**Gly-Met**

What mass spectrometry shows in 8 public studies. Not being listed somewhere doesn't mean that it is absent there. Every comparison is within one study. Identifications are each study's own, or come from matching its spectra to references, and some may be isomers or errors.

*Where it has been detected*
  feces (Mus musculus) [2 studies]
  feces (Homo sapiens) [1 study]
  jejunum lumen (Homo sapiens) [1 study]
  intestinal lumen (Homo sapiens) [1 study]
  stool (Homo sapiens) [1 study]
  small intestinal content (Mus musculus) [1 study]
  liver (Mus musculus) [1 study]
  sewage sludge (microbial community) [1 study]